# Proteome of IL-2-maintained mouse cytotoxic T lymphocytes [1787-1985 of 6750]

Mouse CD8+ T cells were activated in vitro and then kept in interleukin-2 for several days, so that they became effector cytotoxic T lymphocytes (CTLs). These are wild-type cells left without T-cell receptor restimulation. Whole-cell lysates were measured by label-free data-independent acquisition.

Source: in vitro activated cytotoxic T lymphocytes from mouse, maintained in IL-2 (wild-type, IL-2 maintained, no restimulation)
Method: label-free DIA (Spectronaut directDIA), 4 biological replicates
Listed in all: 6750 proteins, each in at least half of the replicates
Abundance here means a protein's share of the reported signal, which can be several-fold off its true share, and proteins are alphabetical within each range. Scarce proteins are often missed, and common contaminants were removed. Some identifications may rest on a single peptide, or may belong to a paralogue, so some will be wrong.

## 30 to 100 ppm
Abi1
Acad9
Ada
Add1
Add3
Afg2a
Ahcyl2
Akap13
Akap8
Apobr
Arl8a
Ascc3
Atp11b
Atp5f1e
Bcat1
Bpnt1
Btaf1
Btbd9
Cblb
Ccdc47
Cd247
Cdk4
Cep85
Chmp2a
Cisd1
Cnot9
Colgalt1
Crkl
Crlf3
Csnk2a2
Cstf1
Ctsa
Cybc1
Dad1
Dcaf1
Ddx20
Ddx24
Ddx54
Dhx36
Dnajb6
Dnajc3
Dpm1
Dync1i2
Edf1
Eed
Efl1
Ehd3
Eif2b2
Eif2b5
Elp2
Exosc4
Exosc6
Exosc8
Faf1
Fdxr
Fhod1
Fip1l1
Gabpa
Get3
Gnl1
Golga3
Grwd1
Gsk3b
Gzme
Hadh
Hdac2
Hdgfl2
Ice1
Ifi35
Ifitm1
Incenp
Ino80b
Ints7
Ipo11
Itgb1
Itpr3
Kdm3a
Klhdc4
Kntc1
Kpna1
Krr1
Larp4
Larp4b
Las1l
Lrba
Lsm14a
Ltn1
Luc7l3
Man2c1
Memo1
Metap1
Mia2
Mia3
Mms19
Mob3a
Morc3
Mre11
Mt2
Myo1e
Myo5a
Naxd
Ndufa13
Nfkb2
Ngly1
Nip7
Nmi
Noc2l
Nras
Nt5c3b
Nubp1
Nubp2
Nudcd1
Nudt16l1
Nup188
Nup43
Ogfr
Ostc
Pbk
Pcnt
Pdk3
Pecam1
Pgrmc1
Phf5a
Pik3r1
Plcg2
Pmm2
Pola2
Pold3
Ppp1r8
Ppp2r5d
Ppp4r3a
Ppwd1
Pqbp1
Prpsap2
Ptprcap
Pura
Pus1
Pycr2
Pym1
Rbm22
Rbm28
Rnaseh2b
Rnaset2a/Rnaset2b
Rrp1
RtcA
Scfd2
Sdf4
Sdhd
Sephs1
Sf3b4
Sf3b6
Sh2d2a
Skic2
Skic3
Slc25a24
Smarcb1
Sms
Snx6
Spag7
Spag9
Srp9
Srsf11
Tbl1xr1
Tex10
Tfip11
Thoc1
Timeless
Timm50
Tmem109
Tmx1
Tnfrsf9
Tnpo3
Tradd
Trim25
Tsfm
Tuba3a
Tubgcp2
Txndc17
Ubap2
Ube2z
Ube4b
Ubl7
Urb1
Usp47
Utp4
Vat1
Vps26b
Vta1
Wapl
Wdr18
Xrcc6
Xrn1
Ykt6
Ythdf3
Zc3h15
Zfr
Zmpste24
Zw10
Zyg11b